## Protein content of storage cells from hydrated Ramazzottius varieornatus tardigrades [1-201 of 2814]

Storage cells float freely in the body cavity of tardigrades and hold nutrient reserves. They were collected by puncturing adult Ramazzottius varieornatus kept continuously moist and filtering the released cells from animal debris. This tardigrade survives almost complete drying, and its isolated storage cells are themselves desiccation tolerant.

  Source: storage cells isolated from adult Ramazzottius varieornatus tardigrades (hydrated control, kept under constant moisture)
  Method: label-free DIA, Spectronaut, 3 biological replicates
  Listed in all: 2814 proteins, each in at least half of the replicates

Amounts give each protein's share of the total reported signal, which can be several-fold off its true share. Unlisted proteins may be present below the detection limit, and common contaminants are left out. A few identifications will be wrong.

| gene | description | abundance (ppm) |
| --- | --- | --- |
| RvY_01073-1 | Vitellogenin | 160000 |
| RvY_02421-1 | SAHS6 | 38000 |
| RvY_09979 | Reelin domain-containing protein | 27000 |
| RvY_01318-1 | Vitellogenin | 24000 |
| RvY_16129-2 | SEA domain-containing protein | 20000 |
| SAHS2 | Secretory-abundant heat soluble protein 2 | 18000 |
| RvY_13337-1 | Glycine zipper domain-containing protein | 18000 |
| RvY_01091-1 | Vitellogenin domain-containing protein | 17000 |
| RvY_12594-1 | Uncharacterized protein | 14000 |
| RvY_04440-1 | Metalloendopeptidase | 12000 |
| RvY_02430-1 | SAHS8 | 11000 |
| RvY_18645-1 | CAHS16 | 11000 |
| RvY_14284-1 | Uncharacterized protein | 10000 |
| RvY_17964-1 | Uncharacterized protein | 10000 |
| RvY_13322 | TEP1-F | 8000 |
| RvY_02632-1 | Uncharacterized protein | 8000 |
| CAHS3 | Cytosolic-abundant heat soluble protein 3 | 7800 |
| CAHS2 | Cytosolic-abundant heat soluble protein 2 | 7700 |
| RvY_13880 | Fructose-bisphosphate aldolase | 7600 |
| RvY_13011-1 | CAHS12 | 7400 |
| SAHS1 | Secretory-abundant heat soluble protein 1 | 7200 |
| RvY_10343-1 | Glycine zipper domain-containing protein | 6600 |
| RvY_09797-1 | Protein disulfide-isomerase | 6300 |
| RvY_16447-1 | glutathione transferase | 6300 |
| RvY_04649 | Uncharacterized protein | 5900 |
| RvY_03957-1 | CAHS8 | 5600 |
| RvY_11443-1 | 6-phosphogluconate dehydrogenase, decarboxylating | 5300 |
| RvY_12635-1 | Tectonic domain-containing protein | 5200 |
| RvY_03940-1 | Carboxylic ester hydrolase | 5100 |
| RvY_08490-2 | Uncharacterized protein | 4900 |
| RvY_18026-1 | LEA5 | 4800 |
| RvY_17897-1 | LEA4 | 4600 |
| RvY_03866-1 | arginine kinase | 4500 |
| RvY_04858-1 | Uncharacterized protein | 4500 |
| RvY_17896-1 | Peptidyl-prolyl cis-trans isomerase | 4400 |
| RvY_08067-1 | Uncharacterized protein | 4200 |
| RvY_17552-1 | Phosphoglycerate kinase | 4000 |
| RvY_00879-1 | Uncharacterized protein | 4000 |
| ATPM3 | Tardigrade-unique protein with predicted mitochondria targeting peptide 3 | 3900 |
| RvY_15542-1 | Triosephosphate isomerase | 3800 |
| RvY_14043-1 | Death-associated protein 1 | 3700 |
| RvY_13642-1 | Uncharacterized protein | 3600 |
| RvY_12773-1 | CAHS11 | 3600 |
| RvY_01312-1 | Nose resistant-to-fluoxetine protein N-terminal domain-containing protein | 3500 |
| RvY_12482-1 | Chitin-binding type-3 domain-containing protein | 3500 |
| RvY_17139-4 | Uncharacterized protein | 3500 |
| RvY_12993-1 | HSP90-2 | 3300 |
| RvY_18030-1 | LEA9 | 3300 |
| RvY_00868-1 | CAHS4 | 3300 |
| RvY_15604-1 | Small ribosomal subunit protein eS6 | 3300 |
| RvY_02609-1 | Large ribosomal subunit protein uL11 | 3200 |
| RvY_09956-1 | Protein disulfide-isomerase | 3100 |
| RvY_05587-1 | Actin | 3000 |
| RvY_10061-1 | Endoplasmic reticulum chaperone BIP | 3000 |
| RvY_14004-1 | HSP70-13 | 3000 |
| RvY_18280-1 | LEA1 | 2900 |
| RvY_10479-1 | Uncharacterized protein | 2800 |
| RvY_08658-1 | LEA8 | 2800 |
| RvY_01018-1 | HSP20-1 | 2800 |
| RvY_02388-1 | Uncharacterized protein | 2700 |
| RvY_01714-1 | ATP synthase subunit alpha | 2700 |
| RvY_15624-1 | Uncharacterized protein | 2700 |
| RvY_03543-1 | Uncharacterized protein | 2700 |
| RvY_14843-1 | Uncharacterized protein | 2600 |
| RvY_16112 | Uncharacterized protein | 2500 |
| RvY_00973-1 | Aquaporin-3 | 2400 |
| RvY_10893-1 | Superoxide dismutase [Cu-Zn] | 2400 |
| RvY_18550-1 | 60S acidic ribosomal protein P0 | 2400 |
| RvY_13950-1 | 14-3-3 domain-containing protein | 2400 |
| RvY_12370-1 | Elongation factor 1-alpha | 2300 |
| RvY_01096-1 | CAHS6 | 2300 |
| RvY_05748-1 | Uncharacterized protein | 2300 |
| RvY_13628-1 | Calreticulin | 2300 |
| RvY_17842-1 | Hemerythrin-like domain-containing protein | 2300 |
| RvY_12540 | PAW domain-containing protein | 2200 |
| RvY_05566-1 | Calponin-homology (CH) domain-containing protein | 2200 |
| RvY_18232 | Uncharacterized protein | 2200 |
| RvY_07087-1 | Uncharacterized protein | 2200 |
| RvY_05594-1 | cathepsin X | 2200 |
| RvY_12593-1 | Uncharacterized protein | 2100 |
| RvY_09625-1 | Uncharacterized protein | 2100 |
| RvY_12384-1 | Translation elongation factor EF1B beta/delta subunit guanine nucleotide exchange domain-containing protein | 2000 |
| RvY_17338-1 | glutathione transferase | 2000 |
| RvY_15407-1 | Large ribosomal subunit protein uL23 N-terminal domain-containing protein | 2000 |
| RvY_09439-1 | Large ribosomal subunit protein uL13 | 2000 |
| RvY_05640-1 | Hemerythrin-like domain-containing protein | 1900 |
| RvY_05085-1 | transketolase | 1800 |
| RvY_03214-1 | Uncharacterized protein | 1800 |
| RvY_00942-1 | Uncharacterized protein | 1800 |
| RvY_12766-1 | Lipoprotein | 1800 |
| RvY_00454 | NADPH-dependent FMN reductase-like domain-containing protein | 1800 |
| RvY_07312-1 | MATH domain-containing protein | 1800 |
| RvY_09297-1 | Uncharacterized protein | 1800 |
| RvY_14811-1 | Uncharacterized protein | 1800 |
| RvY_19000-1 | Enolase | 1700 |
| RvY_00717-1 | RNA helicase | 1700 |
| RvY_18279-1 | LEA2 | 1700 |
| RvY_08327-1 | NADP-dependent oxidoreductase domain-containing protein | 1700 |
| RvY_00691 | Malate dehydrogenase | 1700 |
| RvY_16828-1 | NADP-dependent oxidoreductase domain-containing protein | 1700 |
| RvY_01493-1 | ATP synthase subunit beta | 1600 |
| RvY_15927-1 | Thymosin beta | 1600 |
| RvY_10800-1 | Cystatin domain-containing protein | 1600 |
| RvY_09880-1 | 4-hydroxyphenylpyruvate dioxygenase | 1600 |
| RvY_01467-1 | LEA7 | 1600 |
| RvY_12994-1 | HSP70-12 | 1600 |
| RvY_08128-1 | Glucose-6-phosphate isomerase | 1500 |
| RvY_17692 | Myosin heavy chain | 1500 |
| RvY_09959-1 | Heat shock protein 60 | 1500 |
| RvY_07609-1 | Small ribosomal subunit protein uS13 | 1500 |
| RvY_15820-1 | Large ribosomal subunit protein eL30 | 1500 |
| RvY_01002-1 | Uncharacterized protein | 1500 |
| RvY_17931-1 | PPM-type phosphatase domain-containing protein | 1400 |
| RvY_02365-1 | SAHS4 | 1400 |
| RvLEAM | Group 3 late-embryogenesis abundant protein, mitochondrial | 1400 |
| RvY_16235 | Uncharacterized protein | 1400 |
| RvY_03701-1 | Pyruvate kinase | 1400 |
| RvY_01333-1 | LRRCT domain-containing protein | 1400 |
| RvY_05747-1 | Uncharacterized protein | 1400 |
| RvY_14502 | Large ribosomal subunit protein uL18 | 1400 |
| RvY_07570-1 | Uncharacterized protein | 1400 |
| RvY_08907-1 | Uncharacterized protein | 1400 |
| RvY_12537-1 | Uncharacterized protein | 1300 |
| RvY_07719-1 | Phosphoenolpyruvate carboxykinase [GTP] | 1300 |
| RvY_11063-1 | Hyaluronan/mRNA-binding protein domain-containing protein | 1300 |
| RvY_16530-1 | Uncharacterized protein | 1300 |
| RvY_02596-1 | LEA10 | 1300 |
| RvY_04263-1 | HSP70-2 | 1300 |
| RvY_19457-1 | Serpin domain-containing protein | 1300 |
| RvY_06465-1 | Uncharacterized protein | 1300 |
| RvY_17634-1 | Uncharacterized protein | 1200 |
| RvY_07519-1 | Peroxiredoxin-5 | 1200 |
| RvY_15730-1 | Large ribosomal subunit protein P2 | 1200 |
| RvY_05556-1 | Uncharacterized protein | 1200 |
| RvY_18498-1 | 60S ribosomal protein L13 | 1200 |
| RvY_17108-1 | UPAR/Ly6 domain-containing protein | 1200 |
| RvY_02173-1 | Uncharacterized protein | 1200 |
| RvY_12666-1 | Isocitrate dehydrogenase [NADP] | 1200 |
| RvY_18328-1 | Small ribosomal subunit protein eS1 | 1200 |
| RvY_11235-1 | Cystatin domain-containing protein | 1100 |
| RvY_09176-1 | Staphylococcal nuclease domain-containing protein 1 | 1100 |
| RvY_00941-1 | Uncharacterized protein | 1100 |
| RvY_14921-1 | S-(hydroxymethyl)glutathione dehydrogenase | 1100 |
| RvY_14963-1 | Uncharacterized protein | 1000 |
| RvY_13882-1 | Probable methylmalonate-semialdehyde/malonate-semialdehyde dehydrogenase [acylating], mitochondrial | 1000 |
| ATPM2 | Tardigrade-unique protein with predicted mitochondria targeting peptide 2 | 1000 |
| RvY_14449-1 | 60S ribosomal protein L7a | 1000 |
| RvY_07290-1 | Chitin-binding type-2 domain-containing protein | 990 |
| RvY_18382-1 | Aldehyde dehydrogenase domain-containing protein | 990 |
| RvY_12764-1 | Secreted protein | 990 |
| RvY_05755 | Tropomyosin | 980 |
| RvY_14544-1 | Large ribosomal subunit protein eL6 | 980 |
| RvY_13878-1 | K Homology domain-containing protein | 980 |
| RvY_10670-1 | Trans-1,2-dihydrobenzene-1,2-diol dehydrogenase | 980 |
| RvY_17070-1 | EB domain-containing protein | 980 |
| RvY_03959-1 | 40S ribosomal protein S4 | 970 |
| RvY_14815-1 | Serpin domain-containing protein | 960 |
| RvY_17548-1 | 40S ribosomal protein S3 | 960 |
| RvY_05693-1 | Large ribosomal subunit protein eL18 | 960 |
| RvY_06764-1 | Chitin-binding type-2 domain-containing protein | 950 |
| RvY_01180-1 | LIM zinc-binding domain-containing protein | 930 |
| RvY_07847 | Lysosome-associated membrane glycoprotein 5 | 930 |
| RvY_00799-1 | Calponin-homology (CH) domain-containing protein | 910 |
| RvY_10517-1 | LEM domain-containing protein | 910 |
| RvY_04665-1 | Serpin domain-containing protein | 910 |
| RvY_05668-1 | Fibronectin type-III domain-containing protein | 910 |
| RvY_08691-1 | Uncharacterized protein | 910 |
| RvY_15163-1 | Ribosomal protein L3 | 910 |
| RvY_07849 | Uncharacterized protein | 910 |
| RvY_07642-1 | 1-Cys peroxiredoxin | 900 |
| RvY_13295-1 | glutamate dehydrogenase [NAD(P)(+)] | 890 |
| RvY_12500-1 | FABP6 | 890 |
| RvY_05082-1 | Glucose-6-phosphate 1-dehydrogenase | 890 |
| RvY_17945 | Immunoglobulin I-set domain-containing protein | 890 |
| RvY_13252-1 | Aminopeptidase | 880 |
| RvY_00945-1 | CAHS5 | 880 |
| RvY_07940-1 | Serpin domain-containing protein | 880 |
| RvY_00921-1 | Uncharacterized protein | 860 |
| RvY_06556-1 | FAS1 domain-containing protein | 860 |
| RvY_06960 | Uncharacterized protein | 850 |
| RvY_07563 | Calponin-homology (CH) domain-containing protein | 840 |
| RvY_09994-1 | protein disulfide-isomerase | 830 |
| RvY_10056-1 | glutathione transferase | 820 |
| RvY_09534-1 | Stress-induced-phosphoprotein 1 | 810 |
| RvY_17622-1 | Microtubule-associated protein Jupiter | 790 |
| RvY_07189-1 | Chitin-binding type-2 domain-containing protein | 790 |
| RvY_06028-1 | Uncharacterized protein | 790 |
| RvY_01265 | carbonyl reductase (NADPH) | 780 |
| RvY_00579-1 | Small ribosomal subunit protein uS5 | 780 |
| RvY_16731 | Uncharacterized protein | 780 |
| CAHS1 | Cytosolic-abundant heat soluble protein 1 | 760 |
| RvY_00236 | vesicle-fusing ATPase | 760 |
| RvY_00265-1 | Uncharacterized protein | 750 |
| RvY_07194 | GST N-terminal domain-containing protein | 750 |
| RvY_17065-1 | 40S ribosomal protein S12 | 740 |
| RvY_04290-1 | Long-chain-fatty-acid--CoA ligase | 730 |
| RvY_14380-1 | T-complex protein 1 subunit theta | 730 |
| RvY_02714-1 | Glycogen debranching enzyme | 720 |
| RvY_13921-1 | Uncharacterized protein | 720 |
| RvY_10035-1 | Uncharacterized protein | 710 |
| RvY_10818-1 | Large ribosomal subunit protein uL30 | 700 |

Vitellogenins, the yolk precursor proteins, lead the list, in keeping with the nutrient-storing role of these cells. Several tardigrade-specific heat-soluble proteins of the secretory (SAHS) and cytosolic (CAHS) families, along with LEA proteins, also rank high; these families are thought to help protect cells during drying. Many abundant entries are uncharacterized proteins, which reflects how sparsely this genome is annotated.